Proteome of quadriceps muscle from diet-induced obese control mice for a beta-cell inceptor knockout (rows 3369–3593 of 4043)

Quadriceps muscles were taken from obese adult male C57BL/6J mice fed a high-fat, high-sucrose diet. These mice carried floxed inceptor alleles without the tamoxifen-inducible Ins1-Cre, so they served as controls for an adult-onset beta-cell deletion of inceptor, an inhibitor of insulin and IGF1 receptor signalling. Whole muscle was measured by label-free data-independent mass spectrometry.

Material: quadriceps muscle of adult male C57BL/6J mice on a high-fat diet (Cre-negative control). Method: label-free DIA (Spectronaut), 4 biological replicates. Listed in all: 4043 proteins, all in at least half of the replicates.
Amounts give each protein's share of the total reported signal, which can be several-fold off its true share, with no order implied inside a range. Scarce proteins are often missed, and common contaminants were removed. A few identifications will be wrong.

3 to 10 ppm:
gene_name,accession
Aak1,Q3UHJ0
Abcb10,Q9JI39
Ache,P21836
Acot8,P58137
Akap1,O08715
Amdhd2,Q8JZV7
Amy2a5,P00688
Anapc2,Q8BZQ7
Ap3b2,Q9JME5
Ap3s1,A0A286YDU3
Arg1,Q61176
Arhgef17,Q80U35
Arhgef2,Q60875
Arrb1,Q8BWG8
Asb13,Q8VBX0
Ascc3,E9PZJ8
Atg10,Q8R1P4
Atg5,Q99J83
Atp6v1h,Q8BVE3
Atxn2,O70305
Bag5,Q8CI32
Borcs5,Q9D920
C8a,Q8K182
Ca14,Q9WVT6
Capn7,Q9R1S8
Casc3,Q8K3W3
Cc2d1b,Q8BRN9
Ccdc85a,Q5SP85
Ccdc88a,Q5SNZ0
Ccdc9,Q8VC31
Ccdc97,Q9DBT3
Cd209d,Q91ZW8
Cd44,P15379
Cdc26,Q99JP4
Ces2e,Q8BK48
Cfp,P11680
Ciapin1,Q8WTY4
Clec16a,Q80U30
Cog6,A0A0R4J0L5
Colgalt1,Q8K297
Copz2,Q9JHH9
Cpn1,Q9JJN5
Cpsf2,O35218
Creld2,Q9CYA0
Crocc,Q8CJ40
Csnk2a2,O54833
Ctsz,Q9WUU7
Cyp2u1,Q9CX98
Dap,Q91XC8
Dcaf11,Q91VU6
Ddx18,Q8K363
Ddx39a,Q8VDW0
Dhodh,O35435
Dip2a,Q8BWT5
Dmpk,P54265
Dmxl1,Q6PNC0
Dock9,Q8BIK4
Dusp19,Q8K4T5
Dusp22,Q99N11
Eif4ebp2,P70445
Elovl5,Q8BHI7
Erbin,Q80TH2
Erh,P84089
Etfrf1,Q91V16
Exoc1,Q8R3S6
Exoc6b,A6H5Z3
Exosc7,Q9D0M0
Fbxl15,Q91W61
Fcho2,Q3UQN2
Fem1aa,Q9Z2G1
Fibp,Q9JI19
Fv1,P70213
Gad2,P48320
Gcat,O88986
Gclm,O09172
Gigyf1,Q99MR1
Golga2,Q921M4
Golgb1,E9PVZ8
Gpld1,Q8VCU2
Gtpbp1,O08582
H2-Ab1,P14483
Hacd2,Q9D3B1
Hdac1,O09106
Hemk2,Q6SKR2
Hrc,G5E8J6
Htra1,Q9R118
Htt,P42859
Idi1,P58044
Ifi204,P0DOV2
Ilkap,Q8R0F6
Ints5,Q8CHT3
Ipo11,Q8K2V6
Islr,Q6GU68
Kiaa0513,Q8R0A7
Kif21a,Q9QXL2
Lnpk,Q7TQ95
Lpl,P11152
Lrba,Q9ESE1
Mavs,Q8VCF0
Mbl1,P39039
Mfap1a/Mfap1b,C0HKD8
Mgam,A0A571BF69
Mical1,Q8VDP3
Micu3,Q9CTY5
Miga2,Q8BK03
Mios,Q8VE19
Mlf2,Q99KX1
Mocs1,Q5RKZ7
Mpp1,P70290
Mpp3,Q6XE40
Nceh1,Q8BLF1
Ncoa5,Q91W39
Ndrg3,Q9QYF9
Noc2l,J3QK52
Nucb1,Q02819
Nudcd2,Q9CQ48
Nudt15,Q8BG93
Nup153,E9Q3G8
Oard1,Q8R5F3
Osbpl8,B9EJ86
Papln,Q9EPX2
Pbld1,Q9DCG6
Pcmtd1,P59913
Pdcd10,Q8VE70
Pde12,Q3TIU4
Pfdn1,Q9CWM4
Pgghg,Q8BP56
Phgdh,Q61753
Pisd,Q8BSF4
Plekhf2,Q91WB4
Plxnd1,Q3UH93
Podxl,Q9R0M4
Ppp2r5b,Q6PD28
Ppp6r2,Q8R3Q2
Prkra,Q9WTX2
Prmt1,Q9JIF0
Prmt9,Q3U3W5
Prrc1,Q3UPH1
Psat1,Q99K85
Ptbp2,Q91Z31
Pten,O08586
Ptpmt1,Q66GT5
Ptpn23,Q6PB44
Ptprd,Q64487
Pum2,Q80U58
Pxdn,Q3UQ28
Qrsl1,Q9CZN8
Rab8b,P61028
Rabep1,O35551
Rabggtb,P53612
Rad23b,P54728
Ralgapa1,A0A2I3BRX9
Rap2b,P61226
Rdh13,Q8CEE7
Reep3,Q99KK1
Renbp,P82343
Rgs7,A0A0A6YW36
Ric8a,Q3TIR3
Rnf121,Q8R1Z9
Rnf213,E9Q555
Rpain,Q9CWY9
Rpl31,P62900
Rps6ka2,Q9WUT3
Rps6ka5,Q8C050
S1pr1,O08530
Scaf4,Q7TSH6
Scly,Q9JLI6
Sco2,Q8VCL2
Serpina10,Q8R121
Sf1,Q64213
Sf3b2,Q3UJB0
Sf3b5,Q923D4
Shank3,Q4ACU6
Skic2,Q6NZR5
Slc20a2,Q80UP8
Slc25a24,Q8BMD8
Slc8a3,S4R2P9
Slk,O54988
Smap1,D3YVX4
Smc3,Q9CW03
Smim12,Q78RX3
Snrnp40,Q6PE01
Snrpd1,P62315
Snx15,Q91WE1
Snx24,Q9CRB0
Spart,Q8R1X6
Spta1,P08032
Srp72,E9Q740
Srrt,Q99MR6
Stambp,Q9CQ26
Sugp2,Q8CH09
Syngap1,F6SEU4
Tbc1d22a,Q8R5A6
Tcf25,Q8R3L2
Tgfb1i1,Q62219
Thoc6,Q5U4D9
Thumpd3,P97770
Timm10b,Q9WV96
Tlcd4,Q8CGF5
Tmem120a,Q8C1E7
Tmem126b,Q9D1R1
Tmem214,Q8BM55
Tpmt,O55060
Trim26,Q99PN3
Triobp,Q99KW3
Trip10,Q8CJ53
Trrap,A0A1D5RLL4
Tsc2,Q61037
Ttc7b,E9Q6P5
Tubgcp4,Q9D4F8
Ube2z,Q3UE37
Ublcp1,Q8BGR9
Urb1,Q571H0
Vti1a,O89116
Wdr11,Q8K1X1
Wdr13,Q91V09
Wdr7,Q920I9
Wnk2,Q3UH66
Xpo5,Q924C1
Ywhah,P68510
Zer1,Q80ZJ6
Zfand2b,Q91X58
Zfyve21,Q8VCM3
Znf512,Q69Z99
Zyx,Q62523